**Rattus norvegicus Nub1 (Negative regulator of ubiquitin-like proteins 1)**

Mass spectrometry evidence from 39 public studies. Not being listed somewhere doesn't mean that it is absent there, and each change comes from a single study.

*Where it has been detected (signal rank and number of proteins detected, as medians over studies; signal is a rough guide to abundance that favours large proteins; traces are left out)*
- cultured neuronal cells	#1300 of 6300 (1 study)
- thymus	#1300 of 3800 (1 study)
- INS-1E cells	#2400 of 10000 (1 study)
- NR8383 cells	#1900 of 6000 (1 study)
- neurointermediate lobe of pituitary	#2200 of 7400 (2 studies, 1700 to 2600)
- oligodendrocyte precursor cells	#1500 of 3400 (1 study)
- INS-1 cells	#2000 of 5000 (1 study)
- PC12 cells	#1800 of 3700 (2 studies, 1300 to 2400)
- medial prefrontal cortex	#2000 of 4500 (1 study)
- heart left ventricle	#1900 of 3400 (3 studies, 790 to 2300)
- cortical neurons	#2300 of 4700 (1 study)
- trigeminal ganglion	#2500 of 4800 (1 study)
- cardiomyocytes	#2600 of 5500 (1 study)
- hippocampus	#2700 of 5600 (5 studies, 1800 to 3900)
- RCS cells	#2200 of 3400 (1 study)
- astrocytes	#2400 of 3700 (1 study)
- heart	#3200 of 6400 (3 studies, 2600 to 4400)
- right atrium	#3100 of 5700 (1 study)
- liver	#2500 of 3900 (4 studies, 1900 to 3300)
- prostate	#2700 of 3900 (1 study)
- medial amygdala	#3000 of 4500 (1 study)
- left atrium	#3300 of 5600 (1 study)
- kidney tubules	#3400 of 5900 (1 study)
- heart primordium	#3800 of 7200 (1 study)
- right ventricle	#3300 of 5300 (1 study)
- left ventricle	#3400 of 5400 (1 study)
- nucleus accumbens	#3800 of 5900 (2 studies, 2600 to 4900)
- frontal cortex	#4100 of 6700 (1 study)
- primitive heart tube	#4300 of 7100 (1 study)
- glomerulus	#4000 of 6200 (1 study)
- bone marrow mesenchymal stromal cells	#4800 of 7300 (1 study)

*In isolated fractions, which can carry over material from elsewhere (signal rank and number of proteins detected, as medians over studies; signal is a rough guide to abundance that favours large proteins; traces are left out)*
- INS-1E cells, cytoplasm	#1200 of 6800 (1 study)

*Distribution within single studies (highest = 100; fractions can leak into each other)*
- fractions of INS-1E cells: cytoplasm 100, whole 35, nucleus 4, membranes 4

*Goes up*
- 3 days of differentiation vs undifferentiated myoblasts [membrane-enriched fraction of rat L6 myoblast cell line differentiated into myotubes]: 1.5× (n=3)
- 7-day myotubes vs undifferentiated myoblasts [membrane-enriched fraction of rat L6 myoblast cell line differentiated into myotubes]: 1.7× (n=3)

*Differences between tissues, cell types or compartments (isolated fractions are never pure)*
- cytoplasm vs total lysate [Rattus norvegicus INS-1E cells]: 2× higher (n=3)
- membrane fraction vs total lysate [Rattus norvegicus INS-1E cells]: 11× lower (n=3)
- nucleus vs total lysate [Rattus norvegicus INS-1E cells]: 9.2× lower (n=3)